Title: PGAM1 (Phosphoglycerate mutase) in Cavia porcellus [A0A286XRJ7]

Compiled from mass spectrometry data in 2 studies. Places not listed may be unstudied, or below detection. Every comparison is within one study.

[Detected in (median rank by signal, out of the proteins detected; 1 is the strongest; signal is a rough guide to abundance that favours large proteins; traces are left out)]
- retina | no. 76 of 6600 (1 study)
- cochlea | no. 110 of 1300 (1 study)
- choroid | no. 440 of 6700 (1 study)
- sclera | no. 450 of 6100 (1 study)